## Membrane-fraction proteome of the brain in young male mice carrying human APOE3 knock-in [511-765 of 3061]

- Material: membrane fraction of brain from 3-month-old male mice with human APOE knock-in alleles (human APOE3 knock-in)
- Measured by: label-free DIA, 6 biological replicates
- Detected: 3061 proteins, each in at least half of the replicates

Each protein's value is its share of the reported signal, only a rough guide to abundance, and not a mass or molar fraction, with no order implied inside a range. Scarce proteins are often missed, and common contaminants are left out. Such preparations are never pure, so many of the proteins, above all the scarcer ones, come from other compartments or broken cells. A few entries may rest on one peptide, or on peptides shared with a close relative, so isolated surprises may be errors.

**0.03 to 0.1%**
Gene name	Description	Annotated in
Acsl6	Long-chain-fatty-acid--CoA ligase 6	mitochondrion and peroxisome
Actr1a	Alpha-centractin	cytoplasm and cytoskeleton
Actr1b	Beta-centractin	cytoplasm and cytoskeleton
Arpc2	Actin-related protein 2/3 complex subunit 2	cytoplasm and cytoskeleton
Arpc3	Actin-related protein 2/3 complex subunit 3	cytoplasm and cytoskeleton
Atp6v1d	V-type proton ATPase subunit D	membrane and cytoplasmic vesicle
Atp8a1	Phospholipid-transporting ATPase IA	cytoplasmic vesicle and secretory vesicle
Cacna2d1	Voltage-dependent calcium channel subunit alpha-2/delta-1	membrane and cell membrane
Cd81	CD81 antigen	cell membrane and basolateral cell membrane
Cdh13	Cadherin-13	cell membrane and cytoplasm
Cdh2	Cadherin-2	cell membrane and sarcolemma
Dnm1l	Dynamin-1-like protein	cytoplasm and cytosol
Endod1	Endonuclease domain-containing 1 protein	secreted
Extl1	Exostosin-like 1	endoplasmic reticulum
Fxyd1	Phospholemman	cell membrane and sarcolemma
Hnrnph2	Heterogeneous nuclear ribonucleoprotein H2	nucleus and nucleoplasm
L1cam	Neural cell adhesion molecule L1	cell membrane and cell projection
Mtcl3	Microtubule cross-linking factor 3	membrane
Ppp3r1	Calcineurin subunit B type 1	cytoplasm and cytosol
Prkacb	cAMP-dependent protein kinase catalytic subunit beta	cytoplasm and cell membrane
Prxl2a	Peroxiredoxin-like 2A	cytoplasm and secreted
Qdpr	Dihydropteridine reductase	
Rab6a	Ras-related protein Rab-6A	Golgi and cytoplasmic vesicle
Rps25	Small ribosomal subunit protein eS25	cytoplasm
Sccpdh	Saccharopine dehydrogenase-like oxidoreductase	
Slc7a5	Large neutral amino acids transporter small subunit 1	apical cell membrane and cell membrane

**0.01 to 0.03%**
Symbol	Protein	Annotated in
Aak1	AP2-associated protein kinase 1	cell membrane and membrane
Acot13	Acyl-coenzyme A thioesterase 13	cytoplasm and cytosol
Acot9	Acyl-coenzyme A thioesterase 9, mitochondrial	mitochondrion
Acsbg1	Long-chain-fatty-acid--CoA ligase ACSBG1	cytoplasm and cytoplasmic vesicle
Actn4	Alpha-actinin-4	nucleus and cytoplasm
Actr3	Actin-related protein 3	cytoplasm and cytoskeleton
Adcy5	Adenylate cyclase type 5	cell membrane and cell projection
Adgrl1	Adhesion G protein-coupled receptor L1	cell membrane and cell projection
Afg3l2	Mitochondrial inner membrane m-AAA protease component AFG3L2	mitochondrion
Agk	Acylglycerol kinase, mitochondrial	mitochondrion
Aifm1	Apoptosis-inducing factor 1, mitochondrial	mitochondrion and cytoplasm
Alcam	CD166 antigen	cell membrane and cell projection
Aldh2	Aldehyde dehydrogenase, mitochondrial	mitochondrion
Anks1b	Ankyrin repeat and sterile alpha motif domain-containing protein 1B	cytoplasm and nucleus
Ap1b1	AP-1 complex subunit beta-1	cytoplasmic vesicle and clathrin-coated vesicle membrane
Aqp4	Aquaporin-4	cell membrane and basolateral cell membrane
Arl6ip5	PRA1 family protein 3	endoplasmic reticulum and cell membrane
Arl8a	ADP-ribosylation factor-like protein 8A	late endosome membrane and lysosome
Atad3a	ATPase family AAA domain-containing protein 3A	mitochondrion
Atl1	Atlastin-1	endoplasmic reticulum and Golgi
Atp5mj	ATP synthase F(0) complex subunit j, mitochondrial	mitochondrion
C1qbp	Complement component 1 Q subcomponent-binding protein, mitochondrial	mitochondrion and nucleus
Ca2	Carbonic anhydrase 2	cytoplasm and cell membrane
Cadm1	Cell adhesion molecule 1	cell membrane and synaptic cell membrane
Calb2	Calretinin	synapse and cell projection
Camkv	CaM kinase-like vesicle-associated protein	cell membrane and cytoplasmic vesicle membrane
Cand1	Cullin-associated NEDD8-dissociated protein 1	cytoplasm and nucleus
Cct2	T-complex protein 1 subunit beta	cytoplasm
Cct4	T-complex protein 1 subunit delta	cytoplasm and melanosome
Cct8	T-complex protein 1 subunit theta	cytoplasm and cytoskeleton
Cdipt	CDP-diacylglycerol--inositol 3-phosphatidyltransferase	endoplasmic reticulum and cell membrane
Chchd3	MICOS complex subunit Mic19	mitochondrion and cytoplasm
Cnrip1	CB1 cannabinoid receptor-interacting protein 1	
Col1a1	Collagen alpha-1(I) chain	secreted and extracellular space
Coro2b	Coronin-2B	cytoplasm and cytoskeleton
Crtac1	Cartilage acidic protein 1	secreted and extracellular space
Cryab	Alpha-crystallin B chain	cytoplasm and cytosol
Csrp1	Cysteine and glycine-rich protein 1	nucleus
Ctnna2	Catenin alpha-2	cell membrane and cytoplasm
Ctnnb1	Catenin beta-1	cytoplasm and nucleus
Ctnnd2	Catenin delta-2	nucleus and cell junction
Cttn	Src substrate cortactin	cytoplasm and cytoskeleton
Cyb5r3	NADH-cytochrome b5 reductase 3	endoplasmic reticulum and mitochondrion
Cyp46a1	Cholesterol 24-hydroxylase	endoplasmic reticulum and microsome membrane
Dclk1	Serine/threonine-protein kinase DCLK1	
Dctn2	Dynactin subunit 2	cytoplasm and cytoskeleton
Ddx39b	Spliceosome RNA helicase Ddx39b	nucleus and cytoplasm
Ddx41	Probable ATP-dependent RNA helicase DDX41	nucleus and cytoplasm
Dhx9	ATP-dependent RNA helicase A	nucleus and nucleoplasm
Dlg1	Disks large homolog 1	cell membrane and basolateral cell membrane
Dmtn	Dematin	cytoplasm and cytosol
Dnajc5	DnaJ homolog subfamily C member 5	cytoplasm and cytosol
Dnajc6	Auxilin	cytoplasmic vesicle and clathrin-coated vesicle
Dpysl5	Dihydropyrimidinase-related protein 5	cytoplasm
Dynlrb1	Dynein light chain roadblock-type 1	cytoplasm and cytoskeleton
Eef1g	Elongation factor 1-gamma	
Eef2	Elongation factor 2	cytoplasm and nucleus
Eif4a1	Eukaryotic initiation factor 4A-I	cytoplasm and perinuclear region
Eif4a2	Eukaryotic initiation factor 4A-II	
Elavl1	ELAV-like protein 1	cytoplasm and nucleus
Elmo1	Engulfment and cell motility protein 1	cytoplasm and cell membrane
Erc2	ERC protein 2	cytoplasm and synapse
Etfa	Electron transfer flavoprotein subunit alpha, mitochondrial	mitochondrion
Fau	Ubiquitin-like FUBI-ribosomal protein eS30 fusion protein	nucleus and cytoplasm
Fis1	Mitochondrial fission 1 protein	mitochondrion and peroxisome
Flot1	Flotillin-1	cell membrane and endosome
Fscn1	Fascin	cytoplasm and cytosol
Fxyd6	FXYD domain-containing ion transport regulator 6	cell membrane
Fxyd7	FXYD domain-containing ion transport regulator 7	cell membrane
Gdap1l1	Ganglioside-induced differentiation-associated protein 1-like 1	
Gdi2	Rab GDP dissociation inhibitor beta	cytoplasm and membrane
Get3	ATPase GET3	cytoplasm and endoplasmic reticulum
Git1	ARF GTPase-activating protein GIT1	cytoplasm and presynapse
Gk	Glycerol kinase	mitochondrion and nucleus
Gna13	Guanine nucleotide-binding protein subunit alpha-13	membrane and melanosome
Gnal	Guanine nucleotide-binding protein G(olf) subunit alpha	cell membrane
Gnas	Guanine nucleotide-binding protein G(s) subunit alpha isoforms short	cell membrane
Gng12	Guanine nucleotide-binding protein G(I)/G(S)/G(O) subunit gamma-12	cell membrane
Gng4	Guanine nucleotide-binding protein G(I)/G(S)/G(O) subunit gamma-4	cell membrane
Gpi	Glucose-6-phosphate isomerase	cytoplasm and secreted
Gpr158	Metabotropic glycine receptor	cell membrane and postsynaptic cell membrane
Gprin1	G protein-regulated inducer of neurite outgrowth 1	cell membrane and cell projection
Grin1	Glutamate receptor ionotropic, NMDA 1	cell membrane and postsynaptic cell membrane
Gstm1	Glutathione S-transferase Mu 1	cytoplasm
Gstp1	Glutathione S-transferase P 1	cytoplasm and mitochondrion
Hcn2	Potassium/sodium hyperpolarization-activated cyclic nucleotide-gated channel 2	cell membrane
Hdgfl3	Hepatoma-derived growth factor-related protein 3	nucleus
Hint1	Adenosine 5'-monophosphoramidase HINT1	cytoplasm and nucleus
Hnrnpa0	Heterogeneous nuclear ribonucleoprotein A0	nucleus
Hnrnpab	Heterogeneous nuclear ribonucleoprotein A/B	nucleus and cytoplasm
Hnrnpl	Heterogeneous nuclear ribonucleoprotein L	nucleus and nucleoplasm
Hnrnpm	Heterogeneous nuclear ribonucleoprotein M	nucleus
Hnrnpul2	Heterogeneous nuclear ribonucleoprotein U-like protein 2	nucleus
Homer1	Homer protein homolog 1	cytoplasm and postsynaptic density
Hsd17b10	3-hydroxyacyl-CoA dehydrogenase type-2	mitochondrion
Hsd17b12	Very-long-chain 3-oxoacyl-CoA reductase	endoplasmic reticulum
Hspa4	Heat shock 70 kDa protein 4	cytoplasm
Hspa4l	Heat shock 70 kDa protein 4L	cytoplasm and nucleus
Icam5	Intercellular adhesion molecule 5	membrane
Idh2	Isocitrate dehydrogenase [NADP], mitochondrial	mitochondrion
Iqsec1	IQ motif and SEC7 domain-containing protein 1	cytoplasm and nucleus
Iqsec2	IQ motif and SEC7 domain-containing protein 2	cytoplasm
Kalrn	Kalirin	cytoplasm and cytoskeleton
Kcna2	Potassium voltage-gated channel subfamily A member 2	cell membrane and membrane
Kcnab2	Voltage-gated potassium channel subunit beta-2	cytoplasm and membrane
Kctd12	BTB/POZ domain-containing protein KCTD12	presynaptic cell membrane and postsynaptic cell membrane
Kif2a	Kinesin-like protein KIF2A	cytoplasm and cytoskeleton
Klhl10	Kelch-like protein 10	cytoplasm
Lancl2	LanC-like protein 2	nucleus and cytoplasm
Lasp1	LIM and SH3 domain protein 1	cytoplasm and cell cortex
Lgi3	Leucine-rich repeat LGI family member 3	secreted and cytoplasmic vesicle
Lin7a	Protein lin-7 homolog A	cell membrane and basolateral cell membrane
Lin7c	Protein lin-7 homolog C	cell membrane and basolateral cell membrane
Llgl1	Lethal(2) giant larvae protein homolog 1	early endosome membrane and Golgi
Lmna	Prelamin-A/C	nucleus and nucleoplasm
Lonp1	Lon protease homolog, mitochondrial	mitochondrion
Macroh2a2	Core histone macro-H2A.2	nucleus and chromosome
Maoa	Amine oxidase [flavin-containing] A	mitochondrion
Maob	Amine oxidase [flavin-containing] B	mitochondrion
Map4	Microtubule-associated protein 4	cytoplasm and cytoskeleton
Mapre3	Microtubule-associated protein RP/EB family member 3	cytoplasm and cytoskeleton
Mcu	Calcium uniporter protein, mitochondrial	mitochondrion
Mecp2	Methyl-CpG-binding protein 2	nucleus
Mocs3	Adenylyltransferase and sulfurtransferase MOCS3	cytoplasm and cytosol
Mt-Cyb	Cytochrome b	mitochondrion
Mtarc2	Mitochondrial amidoxime reducing component 2	mitochondrion and peroxisome
Mtch1	Mitochondrial carrier homolog 1	mitochondrion
Mtco1	Cytochrome c oxidase subunit 1	mitochondrion
Mtfp1	Mitochondrial fission process protein 1	mitochondrion
Myef2	Myelin expression factor 2	nucleus
Myo18a	Unconventional myosin-XVIIIa	Golgi and cytoplasm
Ncam2	Neural cell adhesion molecule 2	cell membrane
Ncdn	Neurochondrin	cytoplasm and cytosol
Nckap1	Nck-associated protein 1	cell membrane and cell projection
Ndrg1	Protein NDRG1	cytoplasm and cytosol
Ndufa5	NADH dehydrogenase [ubiquinone] 1 alpha subcomplex subunit 5	mitochondrion
Ndufb1	NADH dehydrogenase [ubiquinone] 1 beta subcomplex subunit 1	mitochondrion
Ndufv3	NADH dehydrogenase [ubiquinone] flavoprotein 3, mitochondrial	mitochondrion
Nherf1	Na(+)/H(+) exchange regulatory cofactor NHE-RF1	cytoplasm and apical cell membrane
Nlgn2	Neuroligin-2	cell membrane and postsynaptic cell membrane
Nono	Non-POU domain-containing octamer-binding protein	nucleus and nucleolus
Npm1	Nucleophosmin	nucleus and nucleolus
Nptx1	Neuronal pentraxin-1	secreted and cytoplasmic vesicle
Nras	GTPase NRas	cell membrane and Golgi
Nrxn3	Neurexin-3	presynaptic cell membrane
Pafah1b2	Platelet-activating factor acetylhydrolase IB subunit alpha2	cytoplasm
Pcbp1	Poly(rC)-binding protein 1	nucleus and cytoplasm
Pcbp2	Poly(rC)-binding protein 2	nucleus and cytoplasm
Pcp4	Calmodulin regulator protein PCP4	
Pdhx	Pyruvate dehydrogenase protein X component, mitochondrial	mitochondrion
Pdia6	Protein disulfide-isomerase A6	endoplasmic reticulum and cell membrane
Pfkm	ATP-dependent 6-phosphofructokinase, muscle type	cytoplasm and cell projection
Pfkp	ATP-dependent 6-phosphofructokinase, platelet type	cytoplasm
Phf24	PHD finger protein 24	
Phgdh	D-3-phosphoglycerate dehydrogenase	
Plcb1	1-phosphatidylinositol 4,5-bisphosphate phosphodiesterase beta-1	nucleus and cytoplasm
Plppr4	Phospholipid phosphatase-related protein type 4	postsynaptic density membrane
Ppp1ca	Serine/threonine-protein phosphatase PP1-alpha catalytic subunit	cytoplasm and nucleus
Ppp1r9b	Neurabin-2	cytoplasm and cytoskeleton
Ppp2ca	Serine/threonine-protein phosphatase 2A catalytic subunit alpha isoform	cytoplasm and nucleus
Praf2	PRA1 family protein 2	endosome membrane
Prdm16	Histone-lysine N-methyltransferase PRDM16	nucleus and cytoplasm
Psat1	Phosphoserine aminotransferase	
Psip1	PC4 and SFRS1-interacting protein	nucleus
Pvalb	Parvalbumin alpha	
Pygb	Glycogen phosphorylase, brain form	
Rab18	Ras-related protein Rab-18	endoplasmic reticulum and Golgi
Rab1b	Ras-related protein Rab-1B	cytoplasm and membrane
Rab27a	Ras-related protein Rab-27A	membrane and melanosome
Rab27b	Ras-related protein Rab-27B	membrane and late endosome
Rab5c	Ras-related protein Rab-5C	cell membrane and early endosome membrane
Rack1	Small ribosomal subunit protein RACK1	cell membrane and cytoplasm
Rap2a	Ras-related protein Rap-2a	midbody and cell projection
Rgs7	Regulator of G-protein signaling 7	cytoplasm and cytosol
Rhog	Rho-related GTP-binding protein RhoG	cell membrane
Rpl10a	Large ribosomal subunit protein uL1	cytoplasm
Rpl11	Large ribosomal subunit protein uL5	nucleus and nucleolus
Rpl12	Large ribosomal subunit protein uL11	cytoplasm
Rpl23a	Large ribosomal subunit protein uL23	cytoplasm and nucleus
Rpl26	Large ribosomal subunit protein uL24	cytoplasm
Rpl27	Large ribosomal subunit protein eL27	cytoplasm and cytosol
Rpl31	Large ribosomal subunit protein eL31	cytoplasm
Rpl4	Large ribosomal subunit protein uL4	cytoplasm
Rpl7a	Large ribosomal subunit protein eL8	cytoplasm
Rpn1	Dolichyl-diphosphooligosaccharide--protein glycosyltransferase subunit 1	endoplasmic reticulum
Rps13	Small ribosomal subunit protein uS15	cytoplasm and nucleus
Rps14	Small ribosomal subunit protein uS11	cytoplasm and nucleus
Rps15a	Small ribosomal subunit protein uS8	cytoplasm and nucleus
Rps2	Small ribosomal subunit protein uS5	cytoplasm and nucleus
Rps3	Small ribosomal subunit protein uS3	cytoplasm and nucleus
Rps3a	Small ribosomal subunit protein eS1	cytoplasm and nucleus
Rps6	Small ribosomal subunit protein eS6	cytoplasm and nucleus
Rps9	Small ribosomal subunit protein uS4	cytoplasm and nucleus
Rufy3	Protein RUFY3	cytoplasm and endomembrane system
Ruvbl2	RuvB-like 2	nucleus and nucleoplasm
S100b	Protein S100-B	cytoplasm and nucleus
Sgip1	SH3-containing GRB2-like protein 3-interacting protein 1	membrane and clathrin-coated pit
Skp1	S-phase kinase-associated protein 1	
Slc1a4	Neutral amino acid transporter A	membrane and melanosome
Slc24a2	Sodium/potassium/calcium exchanger 2	cell membrane
Slc30a3	Probable proton-coupled zinc antiporter SLC30A3	cytoplasmic vesicle and secretory vesicle
Slc44a1	Choline transporter-like protein 1	cell membrane and mitochondrion
Slc6a17	Sodium-dependent neutral amino acid transporter SLC6A17	cytoplasmic vesicle and secretory vesicle
Slc8a1	Sodium/calcium exchanger 1	cell membrane
Snap47	Synaptosomal-associated protein 47	endomembrane system and cytoplasm
Snrpd3	Small nuclear ribonucleoprotein Sm D3	cytoplasm and cytosol
Src	Proto-oncogene tyrosine-protein kinase Src	cell membrane and mitochondrion
Srcin1	SRC kinase signaling inhibitor 1	cytoplasm and cytoskeleton
Srsf1	Serine/arginine-rich splicing factor 1	cytoplasm and nucleus
Srsf7	Serine/arginine-rich splicing factor 7	nucleus and cytoplasm
Stip1	Stress-induced-phosphoprotein 1	cytoplasm and nucleus
Stmn1	Stathmin	cytoplasm and cytoskeleton
Syncrip	Heterogeneous nuclear ribonucleoprotein Q	nucleus and nucleoplasm
Tardbp	TAR DNA-binding protein 43	nucleus and cytoplasm
Tcp1	T-complex protein 1 subunit alpha	cytoplasm and cytosol
Tecr	Very-long-chain enoyl-CoA reductase	endoplasmic reticulum
Tkt	Transketolase	
Tln2	Talin-2	cytoplasm and cell junction
Tmem11	Transmembrane protein 11, mitochondrial	mitochondrion
Tmem30a	Cell cycle control protein 50A	membrane and cell membrane
Tmpo	Lamina-associated polypeptide 2, isoforms beta/delta/epsilon/gamma	nucleus and chromosome
Tomm22	Mitochondrial import receptor subunit TOM22 homolog	mitochondrion
Tspan7	Tetraspanin-7	membrane
Tubb1	Tubulin beta-1 chain	cytoplasm and cytoskeleton
Txn	Thioredoxin	nucleus and cytoplasm
Uba1	Ubiquitin-like modifier-activating enzyme 1	cytoplasm and mitochondrion
Usp5	Ubiquitin carboxyl-terminal hydrolase 5	cytoplasm and stress granule
Vat1	Synaptic vesicle membrane protein VAT-1 homolog	cytoplasm and mitochondrion
Vps35	Vacuolar protein sorting-associated protein 35	cytoplasm and membrane